UTP15 – U3 small nucleolar RNA-associated protein 15 homolog, Sus scrofa

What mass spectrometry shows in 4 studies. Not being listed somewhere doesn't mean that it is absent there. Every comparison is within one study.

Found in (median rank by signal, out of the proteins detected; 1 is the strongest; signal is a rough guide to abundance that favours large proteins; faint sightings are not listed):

pancreatic ductal organoids: no. 2800 of 8300 (1 study)
anterior pituitary cells: no. 2400 of 6400 (1 study)
cecum: no. 2300 of 3500 (1 study)
pancreas: no. 4000 of 6000 (1 study)